CD4, T-cell surface glycoprotein CD4 in Homo sapiens

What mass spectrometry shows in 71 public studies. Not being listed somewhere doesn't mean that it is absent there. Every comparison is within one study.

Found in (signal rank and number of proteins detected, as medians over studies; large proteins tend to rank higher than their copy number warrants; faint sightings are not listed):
* CD4+CCR6+ T cells | no. 680 of 5000 (1 study)
* CD4+ T cells | no. 1000 of 7700 (3 studies, 890 to 1000)
* memory T cells | no. 1300 of 5500 (1 study)
* activated CD4+ T cells | no. 1200 of 3400 (1 study)
* regulatory T cells | no. 1200 of 3100 (1 study)
* naive T cells | no. 1600 of 5400 (1 study)
* conventional CD4+ T cells | no. 1200 of 3000 (1 study)
* CD4+ CAR-T cells | no. 1700 of 5100 (1 study)
* HPB-ALL cells | no. 1400 of 3200 (1 study)
* T cells | no. 1600 of 3900 (4 studies, 1300 to 2500)
* induced regulatory T cells | no. 1600 of 3500 (1 study)
* carotid atherosclerotic plaque | no. 1900 of 4400 (1 study)
* monocyte-derived macrophages | no. 2400 of 5700 (3 studies, 2300 to 3500)
* iPSC-derived macrophages | no. 3100 of 9100 (1 study)
* ALL-SIL cells | no. 1900 of 3300 (1 study)
* bronchoalveolar lavage fluid | no. 2400 of 4600 (1 study)
* MV4-11 cells | no. 2900 of 6700 (5 studies, 1500 to 4700)
* metastatic pancreatic ductal adenocarcinoma tumor | no. 3000 of 7000 (1 study)
* OCI-AML3 cells | no. 2400 of 4300 (1 study)
* HL-60 cells | no. 2500 of 4500 (2 studies, 1700 to 3400)
* U937 cells | no. 2900 of 5800 (2 studies, 1500 to 4300)
* AML cells | no. 3200 of 6200 (2 studies, 2500 to 3900)
* peripheral blood mononuclear cells | no. 3400 of 6300 (3 studies, 2300 to 3900)
* synovial membrane | no. 3600 of 7000 (1 study)
* THP-1 cells | no. 3200 of 5400 (4 studies, 1800 to 4100)
* Jurkat cells | no. 3800 of 7000 (2 studies, 2800 to 4900)
* iPSC-derived microglia | no. 4000 of 6700 (2 studies, 4000 to 4100)
* AMO-1 cells | no. 3700 of 5300 (1 study)
* microglia | no. 4300 of 7200 (1 study)
* pleura | no. 3800 of 5500 (1 study)
* THP-1 macrophages | no. 4200 of 6300 (2 studies, 3800 to 4500)
* PLB-985 cells | no. 4100 of 5900 (1 study)
* liver | no. 4700 of 7500 (2 studies, 4700 to 4800)
* pancreatic tumor | no. 5100 of 7600 (1 study)
* lymphoma cell lines | no. 5900 of 9100 (1 study)

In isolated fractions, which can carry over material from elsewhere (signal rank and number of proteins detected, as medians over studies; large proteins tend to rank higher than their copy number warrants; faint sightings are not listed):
* CD4+ T cells, cell surface | no. 16 of 420 (1 study)
* MT-2 cells, extracellular vesicles (Homo sapiens with human T-lymphotropic virus 1) | no. 31 of 570 (1 study)
* C91/PL cells, virions (Homo sapiens with Human T-lymphotropic virus 1) | no. 160 of 2100 (1 study)
* regulatory T cells, extracellular vesicles | no. 110 of 840 (1 study)
* MOLM-14 cells, extracellular vesicles | no. 230 of 2800 (1 study)
* CD4+ T cells, extracellular vesicles | no. 160 of 1000 (1 study)
* AMO-1 cells, cell surface | no. 300 of 2600 (3 studies, 270 to 350)
* A3.01 cells, extracellular vesicles | no. 170 of 770 (1 study)
* Jurkat cells, extracellular vesicles | no. 760 of 4600 (1 study)

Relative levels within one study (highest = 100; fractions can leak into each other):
* EBV B lymphoblastoid cells cell surface 100, TOM-1 cells cell surface 16
* HPB-ALL cells 100, ALL-SIL cells 44, CCRF-CEM cells 42, P12-ICHIKAWA cells 34, down to COG-LL-394h cells 2

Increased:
* primary B cells isolated from human peripheral blood and cultured | EBV infection (4 days) vs uninfected | 3.4× (n=3)
* primary B cells isolated from human peripheral blood and cultured | EBV infection (7 days) vs uninfected | 8.6× (n=3)
* primary B cells isolated from human peripheral blood and cultured | EBV infection (14 days) vs uninfected | 26× (n=3)
* primary B cells isolated from human peripheral blood and cultured | EBV infection (28 days) vs uninfected | 36× (n=3)
* large extracellular vesicles isolated from blood plasma of healthy adults | 7 days storage vs immediate processing, citrate tube | quantified only in Citrate 7 d (n=3)
* CD34-positive hematopoietic stem cells from mobilized peripheral blood of healthy donors, expanded in vitro | 14 days on 3D PDMS scaffolds vs day 0 | 2× (n=4)
* human HL-60 acute myeloid leukemia cells | venetoclax-azacitidine resistant subline vs parental | quantified only in resistant (n=4)
* human iPSC-derived microglia-like cells | 1000 nM PTN vs untreated | 1.5× (n=4)
* human SW620 colorectal adenocarcinoma cells vs human SW480 colorectal adenocarcinoma cells | SW620 vs SW480 cells | 1.3× (n=3)
* human SW620 colorectal adenocarcinoma cells | Pladienolide B (1.5 nM, 48 h) vs untreated | 1.4× (n=3)
* PMA-differentiated human THP-1 macrophages vs human THP-1 cells | PMA-differentiated M0 macrophages vs undifferentiated THP-1 monocytes | 2.1× (n=3)

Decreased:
* surgically resected breast tissue from patients with triple-negative breast cancer | triple-negative breast tumor vs matched adjacent non-tumor tissue | 2.1× (n=9)
* surface proteins of human monocyte-derived macrophages differentiated in culture from CD14+ blood monocytes | interferon gamma (M1 polarisation) vs M-CSF-only control | 3.1× (n=2)
* surface proteins of human monocyte-derived macrophages differentiated in culture from CD14+ blood monocytes | interleukin-4 (M2a polarisation) vs M-CSF-only control | 2.8× (n=2)
* in vitro polarized macrophages derived from blood monocytes of healthy donors | M1 polarization (LPS + IFN-gamma) vs M2 polarization (IL-4 + IL-13) | 7.5× (n=3)
* PMA-differentiated human THP-1 macrophages | MVA infection (4 h) vs mock-infected (4 h) | 2.3× (n=2)
* PMA-differentiated human THP-1 macrophages | MVA infection (12 h) vs mock-infected (12 h) | 3.9× (n=2)
* PMA-differentiated human THP-1 macrophages | MVA infection with cytosine arabinoside (12 h) vs mock-infected (12 h) | 4.1× (n=2)
* PMA-differentiated human THP-1 macrophages | heat-inactivated MVA (12 h) vs mock-infected (12 h) | 2.2× (n=2)
* human U937 promonocytic cells | prostratin vs untreated | 1.9× (n=3)
* human U937 promonocytic cells | DON vs untreated | 1.8× (n=3)
* human U937 promonocytic cells | DON plus prostratin vs untreated | 2× (n=3)

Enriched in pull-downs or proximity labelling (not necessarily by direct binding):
* streptavidin pull-downs of miniTurbo proximity labelling in human KBM7 cells | BLK-miniTurbo pull-down vs GFP-miniTurbo, both DMSO | 2.6× (n=3)
* streptavidin pull-downs of miniTurbo proximity labelling in human KBM7 cells | APH1A-miniTurbo pull-down vs GFP-miniTurbo, both DMSO | 10× (n=3)

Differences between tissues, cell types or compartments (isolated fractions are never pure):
* Homo sapiens CD4+ T cells | membrane/organelle fraction vs cytosol, resting cells | 2.9× higher (n=3)
* extracellular vesicles from conditioned medium of human Jurkat cells | 30,000 g pellet vs 10,000 g pellet | 2.2× higher (n=3)
* extracellular vesicles from conditioned medium of human Jurkat cells | 100,000 g pellet vs 10,000 g pellet | 3.1× higher (n=3)
* Homo sapiens cell surface | RS4;11 B-ALL cells vs EBV B lymphoblastoid cells | quantified only in EBV B cells (n=3)
* human SW620 colorectal cancer cells | large extracellular vesicles vs cell lysate | quantified only in SW620 lEV (n=3)